Caenorhabditis elegans ragc-1 (RAs-related GTP binding protein C homolog)

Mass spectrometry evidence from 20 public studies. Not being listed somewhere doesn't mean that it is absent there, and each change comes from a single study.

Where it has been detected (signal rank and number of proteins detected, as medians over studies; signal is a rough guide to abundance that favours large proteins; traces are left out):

- whole animal: rank 1400 of 5000 (3 studies, 1400 to 1900)
- embryo: rank 1100 of 1900 (1 study)
- whole organism: rank 1700 of 4500 (5 studies, 1200 to 2700)
- whole body: rank 2000 of 5100 (5 studies, 1300 to 2800)
- intestine: rank 1400 of 2100 (1 study)
- young adult: rank 2300 of 5200 (2 studies, 1700 to 2900)

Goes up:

- single whole adult Caenorhabditis elegans worms | adult day 10 vs adult day 1 | 2.4x (n=10)
- single whole adult Caenorhabditis elegans worms | adult day 10 vs adult day 5 | 1.9x (n=10)
- whole adult Caenorhabditis elegans worms fed E. coli HT115 | adult day 12 vs adult day 2, both control RNAi | 1.6x (n=5)

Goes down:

- soluble fraction of lysate from non-synchronized hsp-17 deletion Caenorhabditis elegans heated at 37 °C | added Sip1 vs no added chaperone | 1.6x (n=4)

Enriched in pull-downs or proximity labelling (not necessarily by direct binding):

- immunoprecipitates from embryonic extract of Caenorhabditis elegans expressing GFP-tagged SNA-1 | GFP-SNA-1 anti-GFP pull-down vs control beads | quantified only in SNA-1 pull-down (n=3)
- streptavidin pull-downs from Caenorhabditis elegans worms | UFD-3 TurboID pull-down vs no TurboID control | 7x (n=3)

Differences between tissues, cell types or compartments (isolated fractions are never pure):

- Caenorhabditis elegans | gonad vs intestine, single-worm tissue | 3x lower (n=6)
- Caenorhabditis elegans | gonad vs intestine, tissue pooled from five worms | 4.3x lower (n=4)